== F2RL3 (Proteinase-activated receptor 4), Homo sapiens ==

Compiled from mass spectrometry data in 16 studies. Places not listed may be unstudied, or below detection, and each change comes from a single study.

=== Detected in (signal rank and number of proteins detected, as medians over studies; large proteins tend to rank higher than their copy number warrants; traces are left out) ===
platelets: #920 of 3500 (4 studies, 320 to 2400)
blood platelets: #910 of 1900 (2 studies, 890 to 920)
PSN1 cells: #2300 of 8900 (1 study)
peripheral blood mononuclear cells: #3100 of 6600 (1 study)
MEG-01 cells: #4500 of 7400 (1 study)

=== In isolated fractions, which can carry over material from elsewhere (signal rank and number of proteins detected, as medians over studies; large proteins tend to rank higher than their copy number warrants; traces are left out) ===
KOPN-8 cells, cell surface: #570 of 2100 (1 study)

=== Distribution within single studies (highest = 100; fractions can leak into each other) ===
KOPN-8 cells cell surface 100, TOM-1 cells cell surface 31, BV-173 cells cell surface 29, SUP-B15 cells cell surface 20, down to BEL-1 cells cell surface 4
MHH-CALL-4 cells 100, BE-13 cells 60, SUP-B15 cells 59, MHH-CALL-2 cells 54, down to CCRF-HSB-2 cells 21
MOLM-16 cells 100, K562 cells 14
fractions of MDA-MB-231 cells: large extracellular vesicles 100, blebbisomes 86, motile vesicles 49, small extracellular vesicles 48

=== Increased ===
human MDA-MB-231 breast cancer cells | PLXNB2 siRNA knockdown vs control siRNA, both as clusters | 5.1-fold (n=3)

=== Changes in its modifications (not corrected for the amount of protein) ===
S366 phosphorylation (Q96RI0): washed blood platelets from healthy adult volunteers | CRP-XL (10 µg/ml, 5 min) vs resting | 2.4-fold higher (n=5)
S382 phosphorylation (Q96RI0): washed blood platelets from healthy adult volunteers | CRP-XL (10 µg/ml, 5 min) vs resting | 3.5-fold higher (n=5)
S382 phosphorylation (Q96RI0): human skin-derived mast cells cultured from skin | SCF (8 min) vs untreated | 1.9-fold higher (n=3)
S382 phosphorylation (Q96RI0): human skin-derived mast cells cultured from skin | SCF (30 min) vs untreated | 2.1-fold higher (n=3)
S382 phosphorylation (Q96RI0): human skin-derived mast cells cultured from foreskin tissue | SCF (8 min) vs untreated | 1.9-fold higher (n=3)
S382 phosphorylation (Q96RI0): human skin-derived mast cells cultured from foreskin tissue | SCF (30 min) vs untreated | 2.1-fold higher (n=3)